# Danio rerio psma2b Proteasome subunit alpha type

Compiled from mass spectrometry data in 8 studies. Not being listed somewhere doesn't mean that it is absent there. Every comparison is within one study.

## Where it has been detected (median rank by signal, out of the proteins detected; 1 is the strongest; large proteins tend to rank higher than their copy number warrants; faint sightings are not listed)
- PAC2 cells [rank 350 of 6400 (1 study)]
- embryo [rank 540 of 3800 (1 study)]
- testis [rank 310 of 1100 (1 study)]
- liver [rank 880 of 5200 (1 study)]
- sperm [rank 1000 of 4700 (1 study)]
- heart atrium [rank 440 of 830 (1 study)]
- gastrointestinal tract [rank 800 of 1700 (1 study)]

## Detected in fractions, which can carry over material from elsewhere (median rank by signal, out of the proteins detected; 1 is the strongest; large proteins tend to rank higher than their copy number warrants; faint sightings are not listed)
- lens, nucleus [rank 370 of 1500 (1 study)]
- lens, cortex [rank 460 of 1600 (1 study)]